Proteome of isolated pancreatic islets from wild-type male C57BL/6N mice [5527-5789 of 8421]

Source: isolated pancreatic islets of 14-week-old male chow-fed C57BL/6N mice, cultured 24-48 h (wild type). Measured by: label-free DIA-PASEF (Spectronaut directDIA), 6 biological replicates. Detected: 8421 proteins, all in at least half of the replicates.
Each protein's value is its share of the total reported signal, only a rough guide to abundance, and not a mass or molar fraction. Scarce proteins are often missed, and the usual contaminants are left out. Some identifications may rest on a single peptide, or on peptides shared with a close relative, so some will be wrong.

5527. Rfc3 (Replication factor C subunit 3): 16 ppm
5528. Ngrn (Neugrin): 16 ppm
5529. Rbm28 (RNA-binding protein 28): 16 ppm
5530. Med16 (Mediator of RNA polymerase II transcription subunit 16): 16 ppm
5531. Fat4 (Protocadherin Fat 4): 16 ppm
5532. Insm1 (Insulinoma-associated protein 1): 16 ppm
5533. Nxt1 (NTF2-related export protein 1): 16 ppm
5534. Pacs2 (Phosphofurin acidic cluster sorting protein 2): 16 ppm
5535. Grb10 (Growth factor receptor-bound protein 10): 16 ppm
5536. Trip10 (Cdc42-interacting protein 4): 16 ppm
5537. Vrk2 (Serine/threonine-protein kinase VRK2): 16 ppm
5538. Rft1 (Man(5)GlcNAc(2)-PP-dolichol translocation protein RFT1): 16 ppm
5539. Elp6 (Elongator complex protein 6): 16 ppm
5540. Crtc2 (CREB-regulated transcription coactivator 2): 16 ppm
5541. Mast1 (Microtubule-associated serine/threonine-protein kinase 1): 16 ppm
5542. Stxbp5l (Syntaxin-binding protein 5-like): 16 ppm
5543. Mmgt1 (ER membrane protein complex subunit 5): 16 ppm
5544. Celf4 (CUGBP Elav-like family member 4): 16 ppm
5545. Adprm (Manganese-dependent ADP-ribose/CDP-alcohol diphosphatase): 16 ppm
5546. Tut4 (Terminal uridylyltransferase 4): 16 ppm
5547. Terf1 (Telomeric repeat-binding factor 1): 16 ppm
5548. Rps6ka4 (Ribosomal protein S6 kinase alpha-4): 16 ppm
5549. Tmprss4 (Transmembrane protease serine 4): 16 ppm
5550. Tuba8 (Tubulin alpha-8 chain): 15 ppm
5551. Dcp1a (mRNA-decapping enzyme 1A): 15 ppm
5552. Mkrn1 (E3 ubiquitin-protein ligase makorin-1): 15 ppm
5553. Top3b (DNA topoisomerase 3-beta-1): 15 ppm
5554. Polr2m (DNA-directed RNA polymerase II subunit GRINL1A): 15 ppm
5555. Rnf181 (E3 ubiquitin-protein ligase RNF181): 15 ppm
5556. Eif1ax (Eukaryotic translation initiation factor 1A, X-chromosomal): 15 ppm
5557. Rnaseh2a (Ribonuclease H2 subunit A): 15 ppm
5558. Rbpj (Recombining binding protein suppressor of hairless): 15 ppm
5559. Klkb1 (Plasma kallikrein): 15 ppm
5560. Sestd1 (SEC14 domain and spectrin repeat-containing protein 1): 15 ppm
5561. Dennd2d (DENN domain-containing protein 2D): 15 ppm
5562. Cd74 (H-2 class II histocompatibility antigen gamma chain): 15 ppm
5563. H2-Aa (H-2 class II histocompatibility antigen, A-B alpha chain): 15 ppm
5564. Galnt14 (Polypeptide N-acetylgalactosaminyltransferase 14): 15 ppm
5565. Igf1r (Insulin-like growth factor 1 receptor): 15 ppm
5566. Rab11a (Ras-related protein Rab-11A): 15 ppm
5567. Gpr39 (G-protein coupled receptor 39): 15 ppm
5568. Edem1 (ER degradation-enhancing alpha-mannosidase-like protein 1): 15 ppm
5569. Sult2b1 (Sulfotransferase 2B1): 15 ppm
5570. Szt2 (KICSTOR complex protein SZT2): 15 ppm
5571. Chmp1b2 (Charged multivesicular body protein 1B2): 15 ppm
5572. Rbp1 (Retinol-binding protein 1): 15 ppm
5573. Mafg (Transcription factor MafG): 15 ppm
5574. Glb1l (Beta-galactosidase-1-like protein): 15 ppm
5575. Map4k5 (Mitogen-activated protein kinase kinase kinase kinase 5): 15 ppm
5576. Slc35e2a (Solute carrier family 35 member E2A): 15 ppm
5577. Gpkow (G-patch domain and KOW motifs-containing protein): 15 ppm
5578. Gprc5c (G-protein coupled receptor family C group 5 member C): 15 ppm
5579. Rabl3 (Rab-like protein 3): 15 ppm
5580. Klhdc4 (Kelch domain-containing protein 4): 15 ppm
5581. Nudt4 (Diphosphoinositol polyphosphate phosphohydrolase 2): 15 ppm
5582. Zdbf2 (DBF4-type zinc finger-containing protein 2 homolog): 15 ppm
5583. Wdr35 (WD repeat-containing protein 35): 15 ppm
5584. Rabggtb (Geranylgeranyl transferase type-2 subunit beta): 15 ppm
5585. Ntan1 (Protein N-terminal asparagine amidohydrolase): 15 ppm
5586. Akr1b8 (Aldose reductase-related protein 2): 15 ppm
5587. Tspyl1 (Testis-specific Y-encoded-like protein 1): 15 ppm
5588. Dhcr24 (Delta(24)-sterol reductase): 15 ppm, detected in 5 of 6
5589. Ranbp9 (Ran-binding protein 9): 15 ppm
5590. Dynlt2b (Dynein light chain Tctex-type protein 2B): 15 ppm
5591. Jak1 (Tyrosine-protein kinase JAK1): 15 ppm
5592. Stag1 (Cohesin subunit SA-1): 15 ppm
5593. Stk25 (Serine/threonine-protein kinase 25): 15 ppm
5594. Gga3 (ADP-ribosylation factor-binding protein GGA3): 15 ppm
5595. Ube2w (Ubiquitin-conjugating enzyme E2 W): 15 ppm
5596. Pabir1 (P2R1A-PPP2R2A-interacting phosphatase regulator 1): 15 ppm
5597. Amigo2 (Amphoterin-induced protein 2): 15 ppm
5598. Trim2 (Tripartite motif-containing protein 2): 15 ppm
5599. F13a1 (Coagulation factor XIII A chain): 15 ppm
5600. Ap4m1 (AP-4 complex subunit mu-1): 15 ppm
5601. Lrch4 (Leucine-rich repeat and calponin homology domain-containing protein 4): 15 ppm
5602. Nav1 (Neuron navigator 1): 15 ppm
5603. Rmnd5a (E3 ubiquitin-protein ligase RMND5A): 15 ppm
5604. Spsb2 (SPRY domain-containing SOCS box protein 2): 15 ppm
5605. Ctu2 (Cytoplasmic tRNA 2-thiolation protein 2): 15 ppm
5606. Pex26 (Peroxisome assembly protein 26): 15 ppm
5607. Lamtor4 (Ragulator complex protein LAMTOR4): 15 ppm
5608. Nectin2 (Nectin-2): 15 ppm
5609. Oit3 (Oncoprotein-induced transcript 3 protein): 15 ppm
5610. Cbx8 (Chromobox protein homolog 8): 15 ppm
5611. Mfsd3 (Major facilitator superfamily domain-containing protein 3): 15 ppm
5612. Rims3 (Regulating synaptic membrane exocytosis protein 3): 15 ppm
5613. Cebpz (CCAAT/enhancer-binding protein zeta): 15 ppm
5614. Senp8 (Sentrin-specific protease 8): 15 ppm
5615. Wdr19 (WD repeat-containing protein 19): 15 ppm
5616. Ap5b1 (AP-5 complex subunit beta-1): 15 ppm
5617. Cdkn2aipnl (CDKN2AIP N-terminal-like protein): 15 ppm, detected in 5 of 6
5618. Tanc1 (Protein TANC1): 15 ppm
5619. Lrrc8d (Volume-regulated anion channel subunit LRRC8D): 15 ppm
5620. Eed (Polycomb protein EED): 15 ppm
5621. Lancl3 (LanC-like protein 3): 15 ppm
5622. Champ1 (Chromosome alignment-maintaining phosphoprotein 1): 15 ppm
5623. Efr3a (Protein EFR3 homolog A): 15 ppm
5624. Taf1 (Transcription initiation factor TFIID subunit 1): 15 ppm
5625. Fmo5 (Flavin-containing monooxygenase 5): 15 ppm
5626. Bcl9 (B-cell CLL/lymphoma 9 protein): 15 ppm
5627. Vrk3 (Serine/threonine-protein kinase VRK3): 15 ppm
5628. Ca10 (Carbonic anhydrase-related protein 10): 15 ppm
5629. Med10 (Mediator of RNA polymerase II transcription subunit 10): 15 ppm
5630. Rbm42 (RNA-binding protein 42): 15 ppm
5631. Tesk1 (Dual specificity testis-specific protein kinase 1): 15 ppm
5632. Ankmy2 (Ankyrin repeat and MYND domain-containing protein 2): 15 ppm
5633. Pon1 (Serum paraoxonase/arylesterase 1): 15 ppm
5634. Ctdspl (CTD small phosphatase-like protein): 15 ppm
5635. Vps33a (Vacuolar protein sorting-associated protein 33A): 15 ppm
5636. Enho (Adropin): 15 ppm
5637. Znf319 (Zinc finger protein 319): 15 ppm
5638. Relb (Transcription factor RelB): 15 ppm
5639. Rap2c (Ras-related protein Rap-2c): 15 ppm
5640. St7l (Suppressor of tumorigenicity 7 protein-like): 15 ppm
5641. Eri3 (ERI1 exoribonuclease 3): 15 ppm
5642. Abi2 (Abl interactor 2): 15 ppm
5643. Mettl2 (tRNA N(3)-cytidine methyltransferase METTL2): 15 ppm
5644. Plekhh2 (Pleckstrin homology domain-containing family H member 2): 15 ppm
5645. Tctn1 (Tectonic-1): 15 ppm
5646. Saraf (Store-operated calcium entry-associated regulatory factor): 15 ppm
5647. Slbp (Histone RNA hairpin-binding protein): 15 ppm
5648. Hddc2 (5'-deoxynucleotidase HDDC2): 15 ppm
5649. Ocln (Occludin): 15 ppm
5650. Jade3 (Protein Jade-3): 15 ppm
5651. Timm21 (Mitochondrial import inner membrane translocase subunit Tim21): 15 ppm
5652. Rbm19 (Probable RNA-binding protein 19): 15 ppm
5653. Ttl (Tubulin--tyrosine ligase): 15 ppm
5654. Gpx7 (Glutathione peroxidase 7): 15 ppm
5655. Col9a1 (Collagen alpha-1(IX) chain): 15 ppm
5656. Ndfip1 (NEDD4 family-interacting protein 1): 15 ppm
5657. Slc25a32 (Solute carrier family 25 member 32): 15 ppm
5658. Noc3l (Nucleolar complex protein 3 homolog): 15 ppm
5659. Kmt2d (Histone-lysine N-methyltransferase 2D): 15 ppm
5660. Gmfg (Glia maturation factor gamma): 15 ppm, detected in 5 of 6
5661. Slc35c2 (Solute carrier family 35 member C2): 15 ppm
5662. Lyrm7 (Complex III assembly factor LYRM7): 15 ppm
5663. Fmnl2 (Formin-like protein 2): 15 ppm
5664. Katnal2 (Katanin p60 ATPase-containing subunit A-like 2): 15 ppm, detected in 4 of 6
5665. Fggy (FGGY carbohydrate kinase domain-containing protein): 15 ppm
5666. Oplah (5-oxoprolinase): 15 ppm
5667. Nsmce1 (Non-structural maintenance of chromosomes element 1 homolog): 15 ppm
5668. Pex11g (Peroxisomal membrane protein 11C): 15 ppm
5669. Cdk18 (Cyclin-dependent kinase 18): 15 ppm
5670. Cdc23 (Cell division cycle protein 23 homolog): 15 ppm
5671. Zcchc2 (Zinc finger CCHC domain-containing protein 2): 15 ppm
5672. Gpr180 (Integral membrane protein GPR180): 15 ppm
5673. Prkrip1 (PRKR-interacting protein 1): 15 ppm
5674. Trrap (Transformation/transcription domain-associated protein): 15 ppm
5675. Fam117a (Protein FAM117A): 15 ppm
5676. Colec10 (Collectin-10): 15 ppm
5677. Pomp (Proteasome maturation protein): 15 ppm
5678. Smim12 (Small integral membrane protein 12): 15 ppm
5679. Pigt (GPI-anchor transamidase component PIGT): 15 ppm
5680. Dpf2 (Zinc finger protein ubi-d4): 15 ppm
5681. Mto1 (5-taurinomethyluridine-[tRNA] synthase subunit MTO1, mitochondrial): 15 ppm
5682. B4galt1 (Beta-1,4-galactosyltransferase 1): 15 ppm
5683. Nemp1 (Nuclear envelope integral membrane protein 1): 15 ppm
5684. Tnc (Tenascin): 15 ppm
5685. Magee1 (Melanoma-associated antigen E1): 15 ppm, detected in 4 of 6
5686. Col6A3_WT: 15 ppm
5687. Cd151 (CD151 antigen): 15 ppm
5688. Mtm1 (Myotubularin): 15 ppm
5689. Plekhh1 (Pleckstrin homology domain-containing family H member 1): 15 ppm
5690. Casp3 (Caspase-3): 15 ppm
5691. Ret (Proto-oncogene tyrosine-protein kinase receptor Ret): 15 ppm
5692. St3gal5 (Lactosylceramide alpha-2,3-sialyltransferase): 15 ppm
5693. Aldh3a1 (Aldehyde dehydrogenase, dimeric NADP-preferring): 15 ppm
5694. Naa16 (N-alpha-acetyltransferase 16, NatA auxiliary subunit): 15 ppm
5695. Cactin (Splicing factor Cactin): 15 ppm
5696. Gtf3c2 (General transcription factor 3C polypeptide 2): 15 ppm
5697. Tmem256 (Transmembrane protein 256): 15 ppm
5698. Nol4 (Nucleolar protein 4): 15 ppm
5699. Nectin3 (Nectin-3): 15 ppm
5700. Senp1 (Sentrin-specific protease 1): 15 ppm, detected in 5 of 6
5701. Cfap410 (Cilia- and flagella-associated protein 410): 15 ppm
5702. Mrm2 (rRNA methyltransferase 2, mitochondrial): 15 ppm
5703. Camk2n1 (Calcium/calmodulin-dependent protein kinase II inhibitor 1): 15 ppm, detected in 5 of 6
5704. Gprasp2 (G-protein coupled receptor-associated sorting protein 2): 15 ppm
5705. Mrc2 (C-type mannose receptor 2): 15 ppm
5706. C1qtnf12 (Adipolin): 15 ppm
5707. Itpk1 (Inositol-tetrakisphosphate 1-kinase): 15 ppm
5708. Rras (Ras-related protein R-Ras): 15 ppm
5709. Ccdc43 (Coiled-coil domain-containing protein 43): 15 ppm
5710. Chchd1 (Small ribosomal subunit protein mS37): 15 ppm
5711. Spire1 (Protein spire homolog 1): 15 ppm
5712. Cdk2ap1 (Cyclin-dependent kinase 2-associated protein 1): 15 ppm
5713. Ube2l6 (Ubiquitin/ISG15-conjugating enzyme E2 L6): 15 ppm
5714. Crem (cAMP-responsive element modulator): 15 ppm
5715. Phkg2 (Phosphorylase b kinase gamma catalytic chain, liver/testis isoform): 15 ppm, detected in 5 of 6
5716. Fosb (Protein FosB): 15 ppm
5717. Phka1 (Phosphorylase b kinase regulatory subunit alpha, skeletal muscle isoform): 15 ppm
5718. Tusc1 (Tumor suppressor candidate gene 1 protein homolog): 15 ppm
5719. Lrrn1 (Leucine-rich repeat neuronal protein 1): 15 ppm
5720. Lrfn3 (Leucine-rich repeat and fibronectin type-III domain-containing protein 3): 15 ppm, detected in 4 of 6
5721. Kcnh2 (Voltage-gated inwardly rectifying potassium channel KCNH2): 15 ppm
5722. Bcl7c (B-cell CLL/lymphoma 7 protein family member C): 15 ppm
5723. Fbxl20 (F-box/LRR-repeat protein 20): 15 ppm
5724. Ttc5 (Tetratricopeptide repeat protein 5): 15 ppm
5725. Ddx20 (Probable ATP-dependent RNA helicase DDX20): 15 ppm
5726. Stau2 (Double-stranded RNA-binding protein Staufen homolog 2): 15 ppm
5727. Mafk (Transcription factor MafK): 15 ppm
5728. Porcn (Protein-serine O-palmitoleoyltransferase porcupine): 15 ppm, detected in 5 of 6
5729. Q9D2X8 (Uncharacterized protein C8orf76 homolog): 15 ppm
5730. Hat1 (Histone acetyltransferase type B catalytic subunit): 14 ppm
5731. Mllt3 (Protein AF-9): 14 ppm
5732. Galnt3 (Polypeptide N-acetylgalactosaminyltransferase 3): 14 ppm
5733. Pafah2 (Platelet-activating factor acetylhydrolase 2, cytoplasmic): 14 ppm
5734. Dph2 (2-(3-amino-3-carboxypropyl)histidine synthase subunit 2): 14 ppm
5735. Lyrm9 (LYR motif-containing protein 9): 14 ppm
5736. Dohh (Deoxyhypusine hydroxylase): 14 ppm
5737. Nabp2 (SOSS complex subunit B1): 14 ppm
5738. Pir (Pirin): 14 ppm
5739. Plcl1 (Inactive phospholipase C-like protein 1): 14 ppm
5740. Q80X32 (UPF0461 protein C5orf24 homolog): 14 ppm
5741. Snip1 (Smad nuclear-interacting protein 1): 14 ppm
5742. Naa20 (N-alpha-acetyltransferase 20): 14 ppm
5743. Kif3b (Kinesin-like protein KIF3B): 14 ppm
5744. Tada1 (Transcriptional adapter 1): 14 ppm
5745. Chrnb2 (Neuronal acetylcholine receptor subunit beta-2): 14 ppm, detected in 5 of 6
5746. Sos2 (Son of sevenless homolog 2): 14 ppm
5747. Chn1 (N-chimaerin): 14 ppm
5748. Ano6 (Anoctamin-6): 14 ppm
5749. Znf622 (Cytoplasmic 60S subunit biogenesis factor ZNF622): 14 ppm
5750. Plxdc2 (Plexin domain-containing protein 2): 14 ppm
5751. Eola1 (Protein EOLA1): 14 ppm
5752. Pdzd11 (PDZ domain-containing protein 11): 14 ppm
5753. Get1 (Guided entry of tail-anchored proteins factor 1): 14 ppm
5754. Mphosph8 (M-phase phosphoprotein 8): 14 ppm
5755. St14 (Suppressor of tumorigenicity 14 protein homolog): 14 ppm, detected in 5 of 6
5756. Chac2 (Putative glutathione-specific gamma-glutamylcyclotransferase 2): 14 ppm
5757. Akap1 (A-kinase anchor protein 1, mitochondrial): 14 ppm
5758. Daxx (Death domain-associated protein 6): 14 ppm
5759. Gpc1 (Glypican-1): 14 ppm
5760. Wdr73 (Integrator complex assembly factor WDR73): 14 ppm
5761. Parp10 (Protein mono-ADP-ribosyltransferase PARP10): 14 ppm
5762. Rab40c (Ras-related protein Rab-40C): 14 ppm, detected in 5 of 6
5763. Polg2 (DNA polymerase subunit gamma-2): 14 ppm
5764. Urb1 (Nucleolar pre-ribosomal-associated protein 1): 14 ppm
5765. Abhd17a (Alpha/beta hydrolase domain-containing protein 17A): 14 ppm
5766. Robo1 (Roundabout homolog 1): 14 ppm
5767. Tnik (Traf2 and NCK-interacting protein kinase): 14 ppm
5768. Tmem87b (Transmembrane protein 87B): 14 ppm
5769. Herc2 (E3 ubiquitin-protein ligase HERC2): 14 ppm
5770. Cnst (Consortin): 14 ppm
5771. Mbd1 (Methyl-CpG-binding domain protein 1): 14 ppm
5772. Hace1 (E3 ubiquitin-protein ligase HACE1): 14 ppm
5773. Zbtb7b (Zinc finger and BTB domain-containing protein 7B): 14 ppm, detected in 5 of 6
5774. Lgi2 (Leucine-rich repeat LGI family member 2): 14 ppm
5775. Fbxo28 (F-box only protein 28): 14 ppm
5776. Anxa1 (Annexin A1): 14 ppm
5777. Dgkz (Diacylglycerol kinase zeta): 14 ppm
5778. Ctsh (Pro-cathepsin H): 14 ppm
5779. Tmco6 (Transmembrane and coiled-coil domain-containing protein 6): 14 ppm, detected in 5 of 6
5780. Hmbox1 (Homeobox-containing protein 1): 14 ppm
5781. Traf3ip1 (TRAF3-interacting protein 1): 14 ppm, detected in 5 of 6
5782. Zeb1 (Zinc finger E-box-binding homeobox 1): 14 ppm, detected in 3 of 6
5783. Agpat5 (1-acyl-sn-glycerol-3-phosphate acyltransferase epsilon): 14 ppm
5784. Lamc2 (Laminin subunit gamma-2): 14 ppm
5785. Akap10 (A-kinase anchor protein 10, mitochondrial): 14 ppm
5786. Prorp (Mitochondrial ribonuclease P catalytic subunit): 14 ppm
5787. Elovl7 (Very long chain fatty acid elongase 7): 14 ppm
5788. Rhoc (Rho-related GTP-binding protein RhoC): 14 ppm
5789. Slc4a8 (Electroneutral sodium bicarbonate exchanger 1): 14 ppm